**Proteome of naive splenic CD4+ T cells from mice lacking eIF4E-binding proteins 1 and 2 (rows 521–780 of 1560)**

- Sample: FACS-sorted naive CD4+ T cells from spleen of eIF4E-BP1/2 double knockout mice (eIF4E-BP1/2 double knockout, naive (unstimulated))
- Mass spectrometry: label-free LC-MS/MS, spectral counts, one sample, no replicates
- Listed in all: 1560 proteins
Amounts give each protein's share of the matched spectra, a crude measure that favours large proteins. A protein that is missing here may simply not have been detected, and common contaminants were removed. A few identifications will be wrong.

- Fyb1, FYN-binding protein 1 — 530 ppm
- Sfxn3, Sideroflexin-3 — 530 ppm
- Etfa, Electron transfer flavoprotein subunit alpha, mitochondrial — 530 ppm
- Uqcrfs1, Cytochrome b-c1 complex subunit Rieske, mitochondrial — 530 ppm
- Rprd1b, Regulation of nuclear pre-mRNA domain-containing protein 1B — 530 ppm
- Dnaja2, DnaJ homolog subfamily A member 2 — 530 ppm
- Isoc2a, Isochorismatase domain-containing protein 2A — 530 ppm
- Hsd17b10, 3-hydroxyacyl-CoA dehydrogenase type-2 — 530 ppm
- Rps15a, Small ribosomal subunit protein uS8 — 530 ppm
- Rps5, Small ribosomal subunit protein uS7 — 530 ppm
- Atp5pb, ATP synthase peripheral stalk subunit b, mitochondrial — 530 ppm
- Ubqln2, Ubiquilin-2 — 530 ppm
- Ttll12, Tubulin--tyrosine ligase-like protein 12 — 530 ppm
- Lrrc47, Leucine-rich repeat-containing protein 47 — 530 ppm
- Impa1, Inositol monophosphatase 1 — 530 ppm
- Sod1, Superoxide dismutase [Cu-Zn] — 530 ppm
- Eef1d, Elongation factor 1-delta — 530 ppm
- Ehd3, EH domain-containing protein 3 — 530 ppm
- Mecp2, Methyl-CpG-binding protein 2 — 530 ppm
- Psmd13, 26S proteasome non-ATPase regulatory subunit 13 — 530 ppm
- Etfb, Electron transfer flavoprotein subunit beta — 530 ppm
- Psmd12, 26S proteasome non-ATPase regulatory subunit 12 — 530 ppm
- Dync1li1, Cytoplasmic dynein 1 light intermediate chain 1 — 530 ppm
- Ripor2, Rho family-interacting cell polarization regulator 2 — 530 ppm
- Cdc5l, Cell division cycle 5-like protein — 530 ppm
- Fkbp3, Peptidyl-prolyl cis-trans isomerase FKBP3 — 530 ppm
- Trip12, E3 ubiquitin-protein ligase TRIP12 — 530 ppm
- Gpx1, Glutathione peroxidase 1 — 530 ppm
- Bzw1, eIF5-mimic protein 2 — 530 ppm
- Letm1, Mitochondrial proton/calcium exchanger protein — 530 ppm
- Mta2, Metastasis-associated protein MTA2 — 530 ppm
- Ewsr1, RNA-binding protein EWS — 530 ppm
- Pnkp, Bifunctional polynucleotide phosphatase/kinase — 530 ppm
- Tcerg1, Transcription elongation regulator 1 — 530 ppm
- Supt5h, Transcription elongation factor SPT5 — 530 ppm
- Nit2, Omega-amidase NIT2 — 530 ppm
- Pdia4, Protein disulfide-isomerase A4 — 530 ppm
- G3bp1, Ras GTPase-activating protein-binding protein 1 — 530 ppm
- Poldip3, Polymerase delta-interacting protein 3 — 530 ppm
- Ppm1g, Protein phosphatase 1G — 530 ppm
- Ndufv1, NADH dehydrogenase [ubiquinone] flavoprotein 1, mitochondrial — 530 ppm
- Thumpd1, THUMP domain-containing protein 1 — 530 ppm
- Psmd6, 26S proteasome non-ATPase regulatory subunit 6 — 530 ppm
- Ndufa10, NADH dehydrogenase [ubiquinone] 1 alpha subcomplex subunit 10, mitochondrial — 530 ppm
- Erap1, Endoplasmic reticulum aminopeptidase 1 — 530 ppm
- Ybx1, Y-box-binding protein 1 — 480 ppm
- Otub1, Ubiquitin thioesterase OTUB1 — 480 ppm
- Srsf6, Serine/arginine-rich splicing factor 6 — 480 ppm
- Gmps, GMP synthase [glutamine-hydrolyzing] — 480 ppm
- Ikzf1, DNA-binding protein Ikaros — 480 ppm
- Stat3, Signal transducer and activator of transcription 3 — 480 ppm
- Cops4, COP9 signalosome complex subunit 4 — 480 ppm
- Cycs, Cytochrome c, somatic — 480 ppm
- Fus, RNA-binding protein FUS — 480 ppm
- Flnb, Filamin-B — 480 ppm
- Tes, Testin — 480 ppm
- Ccar1, Cell division cycle and apoptosis regulator protein 1 — 480 ppm
- Pdk1, [Pyruvate dehydrogenase (acetyl-transferring)] kinase isozyme 1, mitochondrial — 480 ppm
- Map4, Microtubule-associated protein 4 — 480 ppm
- Nup133, Nuclear pore complex protein Nup133 — 480 ppm
- Anp32b, Acidic leucine-rich nuclear phosphoprotein 32 family member B — 480 ppm
- U2af1, Splicing factor U2AF 35 kDa subunit — 480 ppm
- Rpl14, Large ribosomal subunit protein eL14 — 480 ppm
- Prpf19, Pre-mRNA-processing factor 19 — 480 ppm
- Ppp2r5a, Serine/threonine-protein phosphatase 2A 56 kDa regulatory subunit alpha isoform — 480 ppm
- Tsn, Translin — 480 ppm
- Rpl8, Large ribosomal subunit protein uL2 — 480 ppm
- Rpl13, Large ribosomal subunit protein eL13 — 480 ppm
- Faah, Fatty-acid amide hydrolase 1 — 480 ppm
- Ywhag, 14-3-3 protein gamma — 480 ppm
- Iqgap2, Ras GTPase-activating-like protein IQGAP2 — 480 ppm
- Pcbp2, Poly(rC)-binding protein 2 — 480 ppm
- Gls, Glutaminase kidney isoform, mitochondrial — 480 ppm
- Glyr1, Cytokine-like nuclear factor N-PAC — 480 ppm
- Rps6, Small ribosomal subunit protein eS6 — 480 ppm
- Sting1, Stimulator of interferon genes protein — 480 ppm
- Rpl17, Large ribosomal subunit protein uL22 — 480 ppm
- Psmb3, Proteasome subunit beta type-3 — 480 ppm
- Snrpd1, Small nuclear ribonucleoprotein Sm D1 — 480 ppm
- Atp5mg, ATP synthase F(0) complex subunit g, mitochondrial — 480 ppm
- Esd, S-formylglutathione hydrolase — 480 ppm
- Dnajb1, DnaJ homolog subfamily B member 1 — 480 ppm
- Ndufs3, NADH dehydrogenase [ubiquinone] iron-sulfur protein 3, mitochondrial — 480 ppm
- Tomm34, Mitochondrial import receptor subunit TOM34 — 480 ppm
- Serbp1, SERPINE1 mRNA-binding protein 1 — 480 ppm
- Lmna, Prelamin-A/C — 480 ppm
- Anp32e, Acidic leucine-rich nuclear phosphoprotein 32 family member E — 480 ppm
- Trap1, Heat shock protein 75 kDa, mitochondrial — 480 ppm
- Psmd3, 26S proteasome non-ATPase regulatory subunit 3 — 480 ppm
- Txnrd1, Thioredoxin reductase 1, cytoplasmic — 480 ppm
- Inpp5d, Phosphatidylinositol 3,4,5-trisphosphate 5-phosphatase 1 — 480 ppm
- Cacybp, Calcyclin-binding protein — 480 ppm
- Ppid, Peptidyl-prolyl cis-trans isomerase D — 480 ppm
- Nudt21, Cleavage and polyadenylation specificity factor subunit 5 — 480 ppm
- St13, Hsc70-interacting protein — 480 ppm
- Supt16h, FACT complex subunit SPT16 — 480 ppm
- Slc25a3, Solute carrier family 25 member 3 — 480 ppm
- Vrk1, Serine/threonine-protein kinase VRK1 — 480 ppm
- Capza2, F-actin-capping protein subunit alpha-2 — 480 ppm
- Gimap9, GTPase IMAP family member 9 — 480 ppm
- Dld, Dihydrolipoyl dehydrogenase, mitochondrial — 480 ppm
- Casp8, Caspase-8 — 480 ppm
- Ptpa, Serine/threonine-protein phosphatase 2A activator — 480 ppm
- Ube2n, Ubiquitin-conjugating enzyme E2 N — 480 ppm
- Sec31a, Protein transport protein Sec31A — 480 ppm
- Hadh, Hydroxyacyl-coenzyme A dehydrogenase, mitochondrial — 480 ppm
- Snrnp70, U1 small nuclear ribonucleoprotein 70 kDa — 480 ppm
- Sf1, Splicing factor 1 — 480 ppm
- Dnajc8, DnaJ homolog subfamily C member 8 — 480 ppm
- Adk, Adenosine kinase — 480 ppm
- Polr2a, DNA-directed RNA polymerase II subunit RPB1 — 480 ppm
- Oxsr1, Serine/threonine-protein kinase OSR1 — 480 ppm
- Lonp1, Lon protease homolog, mitochondrial — 480 ppm
- Vars1, Valine--tRNA ligase — 480 ppm
- Tnpo1, Transportin-1 — 480 ppm
- Ahsa1, Activator of 90 kDa heat shock protein ATPase homolog 1 — 480 ppm
- Acap1, Arf-GAP with coiled-coil, ANK repeat and PH domain-containing protein 1 — 480 ppm
- Dnajc9, DnaJ homolog subfamily C member 9 — 480 ppm
- Dars1, Aspartate--tRNA ligase, cytoplasmic — 480 ppm
- Tbc1d15, TBC1 domain family member 15 — 480 ppm
- Gars1, Glycine--tRNA ligase — 480 ppm
- Shmt2, Serine hydroxymethyltransferase, mitochondrial — 480 ppm
- Usp14, Ubiquitin carboxyl-terminal hydrolase 14 — 480 ppm
- Eif2s3x, Eukaryotic translation initiation factor 2 subunit 3, X-linked — 480 ppm
- Son, Protein SON — 480 ppm
- Psmd7, 26S proteasome non-ATPase regulatory subunit 7 — 480 ppm
- Impdh2, Inosine-5'-monophosphate dehydrogenase 2 — 480 ppm
- Ap2a2, AP-2 complex subunit alpha-2 — 480 ppm
- Ube2i, SUMO-conjugating enzyme UBC9 — 430 ppm
- Prdx3, Thioredoxin-dependent peroxide reductase, mitochondrial — 430 ppm
- Cd3e, T-cell surface glycoprotein CD3 epsilon chain — 430 ppm
- Tubb4b, Tubulin beta-4B chain — 430 ppm
- Tuba4a, Tubulin alpha-4A chain — 430 ppm
- Naca, Nascent polypeptide-associated complex subunit alpha — 430 ppm
- Nup155, Nuclear pore complex protein Nup155 — 430 ppm
- Rpl38, Large ribosomal subunit protein eL38 — 430 ppm
- Rab5c, Ras-related protein Rab-5C — 430 ppm
- Rpl13a, Large ribosomal subunit protein uL13 — 430 ppm
- Psmb2, Proteasome subunit beta type-2 — 430 ppm
- Hspe1, 10 kDa heat shock protein, mitochondrial — 430 ppm
- Khdrbs1, KH domain-containing, RNA-binding, signal transduction-associated protein 1 — 430 ppm
- Ckb, Creatine kinase B-type — 430 ppm
- Psme3, Proteasome activator complex subunit 3 — 430 ppm
- Rpl9, Large ribosomal subunit protein uL6 — 430 ppm
- Spn, Leukosialin — 430 ppm
- Purb, Transcriptional regulator protein Pur-beta — 430 ppm
- Ptbp3, Polypyrimidine tract-binding protein 3 — 430 ppm
- Cdc37, Hsp90 co-chaperone Cdc37 — 430 ppm
- Psmb4, Proteasome subunit beta type-4 — 430 ppm
- Ola1, Obg-like ATPase 1 — 430 ppm
- RTRAF, RNA transcription, translation and transport factor protein — 430 ppm
- Acaa1a, 3-ketoacyl-CoA thiolase A, peroxisomal — 430 ppm
- Prpsap2, Phosphoribosyl pyrophosphate synthase-associated protein 2 — 430 ppm
- Pym1, Partner of Y14 and mago — 430 ppm
- Rpl10, Large ribosomal subunit protein uL16 — 430 ppm
- Rnh1, Ribonuclease inhibitor — 430 ppm
- Rps25, Small ribosomal subunit protein eS25 — 430 ppm
- Coro1b, Coronin-1B — 430 ppm
- Smarce1, SWI/SNF-related matrix-associated actin-dependent regulator of chromatin subfamily E member 1 — 430 ppm
- Dgka, Diacylglycerol kinase alpha — 430 ppm
- Pdlim1, PDZ and LIM domain protein 1 — 430 ppm
- Pik3cd, Phosphatidylinositol 4,5-bisphosphate 3-kinase catalytic subunit delta isoform — 430 ppm
- Prkcsh, Glucosidase 2 subunit beta — 430 ppm
- Actl6a, Actin-like protein 6A — 430 ppm
- Lcp2, Lymphocyte cytosolic protein 2 — 430 ppm
- Eif4a3, Eukaryotic initiation factor 4A-III — 430 ppm
- Coro1c, Coronin-1C — 430 ppm
- Arid1a, AT-rich interactive domain-containing protein 1A — 430 ppm
- Ttc38, Tetratricopeptide repeat protein 38 — 430 ppm
- Kpna4, Importin subunit alpha-3 — 430 ppm
- Pnn, Pinin — 430 ppm
- Strn, Striatin — 430 ppm
- Prkd2, Serine/threonine-protein kinase D2 — 430 ppm
- Psma3, Proteasome subunit alpha type-3 — 430 ppm
- Aldh2, Aldehyde dehydrogenase, mitochondrial — 430 ppm
- Abce1, ATP-binding cassette sub-family E member 1 — 430 ppm
- Elavl1, ELAV-like protein 1 — 430 ppm
- Zc3h18, Zinc finger CCCH domain-containing protein 18 — 430 ppm
- Rasa3, Ras GTPase-activating protein 3 — 430 ppm
- Smarca2, SWI/SNF-related matrix-associated actin-dependent regulator of chromatin subfamily A member 2 — 430 ppm
- Q6PIU9, Uncharacterized protein FLJ45252 homolog — 430 ppm
- Fnbp1, Formin-binding protein 1 — 430 ppm
- Ddx42, ATP-dependent RNA helicase DDX42 — 430 ppm
- Cdkn2aip, CDKN2A-interacting protein — 430 ppm
- Cstf2, Cleavage stimulation factor subunit 2 — 430 ppm
- Msh2, DNA mismatch repair protein Msh2 — 430 ppm
- Rad23b, UV excision repair protein RAD23 homolog B — 430 ppm
- Rps14, Small ribosomal subunit protein uS11 — 430 ppm
- Ppp2cb, Serine/threonine-protein phosphatase 2A catalytic subunit beta isoform — 430 ppm
- Blvra, Biliverdin reductase A — 430 ppm
- Ephx1, Epoxide hydrolase 1 — 430 ppm
- Napa, Alpha-soluble NSF attachment protein — 430 ppm
- Bub3, Mitotic checkpoint protein BUB3 — 430 ppm
- Rasgrp2, RAS guanyl-releasing protein 2 — 430 ppm
- Psma4, Proteasome subunit alpha type-4 — 430 ppm
- Prpf40a, Pre-mRNA-processing factor 40 homolog A — 430 ppm
- Myg1, MYG1 exonuclease — 430 ppm
- Ndufa9, NADH dehydrogenase [ubiquinone] 1 alpha subcomplex subunit 9, mitochondrial — 430 ppm
- Glo1, Lactoylglutathione lyase — 430 ppm
- Tor1aip1, Torsin-1A-interacting protein 1 — 430 ppm
- Lnpep, Leucyl-cystinyl aminopeptidase — 430 ppm
- Sympk, Symplekin — 430 ppm
- Prep, Prolyl endopeptidase — 430 ppm
- Ptk2b, Protein-tyrosine kinase 2-beta — 430 ppm
- Rnpep, Aminopeptidase B — 430 ppm
- Hibch, 3-hydroxyisobutyryl-CoA hydrolase, mitochondrial — 430 ppm
- Arhgef6, Rho guanine nucleotide exchange factor 6 — 430 ppm
- Ccm2, Cerebral cavernous malformations protein 2 homolog — 430 ppm
- Thop1, Thimet oligopeptidase — 430 ppm
- Abcf1, ATP-binding cassette sub-family F member 1 — 430 ppm
- Sin3a, Paired amphipathic helix protein Sin3a — 430 ppm
- Lrrfip1, Leucine-rich repeat flightless-interacting protein 1 — 430 ppm
- Nucb1, Nucleobindin-1 — 430 ppm
- Tcf7, Transcription factor 7 — 430 ppm
- Nars1, Asparagine--tRNA ligase, cytoplasmic — 430 ppm
- Prkacb, cAMP-dependent protein kinase catalytic subunit beta — 370 ppm
- Ube2v1, Ubiquitin-conjugating enzyme E2 variant 1 — 370 ppm
- Mri1, Methylthioribose-1-phosphate isomerase — 370 ppm
- Rgs10, Regulator of G-protein signaling 10 — 370 ppm
- Sdhb, Succinate dehydrogenase [ubiquinone] iron-sulfur subunit, mitochondrial — 370 ppm
- Smarcd2, SWI/SNF-related matrix-associated actin-dependent regulator of chromatin subfamily D member 2 — 370 ppm
- Pdxk, Pyridoxal kinase — 370 ppm
- Def6, Differentially expressed in FDCP 6 — 370 ppm
- Etf1, Eukaryotic peptide chain release factor subunit 1 — 370 ppm
- Nfatc2, Nuclear factor of activated T-cells, cytoplasmic 2 — 370 ppm
- Ppp1r7, Protein phosphatase 1 regulatory subunit 7 — 370 ppm
- Anxa7, Annexin A7 — 370 ppm
- Stim1, Stromal interaction molecule 1 — 370 ppm
- Tra2b, Transformer-2 protein homolog beta — 370 ppm
- Rnmt, mRNA cap guanine-N(7) methyltransferase — 370 ppm
- Gatd3, Glutamine amidotransferase-like class 1 domain-containing protein 3, mitochondrial — 370 ppm
- Sh3bgrl3, SH3 domain-binding glutamic acid-rich-like protein 3 — 370 ppm
- Tmsb4x, Thymosin beta-4 — 370 ppm
- Ndufb10, NADH dehydrogenase [ubiquinone] 1 beta subcomplex subunit 10 — 370 ppm
- Fis1, Mitochondrial fission 1 protein — 370 ppm
- Mtco2, Cytochrome c oxidase subunit 2 — 370 ppm
- Hnrnph1, Heterogeneous nuclear ribonucleoprotein H — 370 ppm
- H1-1, Histone H1.1 — 370 ppm
- Snu13, NHP2-like protein 1 — 370 ppm
- Arpc5, Actin-related protein 2/3 complex subunit 5 — 370 ppm
- Echs1, Enoyl-CoA hydratase, mitochondrial — 370 ppm
- Btf3, Transcription factor BTF3 — 370 ppm
- Ndufa4, Cytochrome c oxidase subunit NDUFA4 — 370 ppm
- Srsf2, Serine/arginine-rich splicing factor 2 — 370 ppm
- Arpc4, Actin-related protein 2/3 complex subunit 4 — 370 ppm
- Ube2k, Ubiquitin-conjugating enzyme E2 K — 370 ppm
- Hnrnpc, Heterogeneous nuclear ribonucleoproteins C1/C2 — 370 ppm
- Acot9, Acyl-coenzyme A thioesterase 9, mitochondrial — 370 ppm
- Eif3f, Eukaryotic translation initiation factor 3 subunit F — 370 ppm
- Mdp1, Magnesium-dependent phosphatase 1 — 370 ppm
- Ifi35, Interferon-induced 35 kDa protein homolog — 370 ppm
- Tmed10, Transmembrane emp24 domain-containing protein 10 — 370 ppm
- Pafah1b1, Platelet-activating factor acetylhydrolase IB subunit beta — 370 ppm
- Iars2, Isoleucine--tRNA ligase, mitochondrial — 370 ppm
- Gnb1, Guanine nucleotide-binding protein G(I)/G(S)/G(T) subunit beta-1 — 370 ppm
- Rbm12, RNA-binding protein 12 — 370 ppm
- Psmb8, Proteasome subunit beta type-8 — 370 ppm
- Cd4, T-cell surface glycoprotein CD4 — 370 ppm
- Cad, Multifunctional protein CAD — 370 ppm
- Hprt1, Hypoxanthine-guanine phosphoribosyltransferase — 370 ppm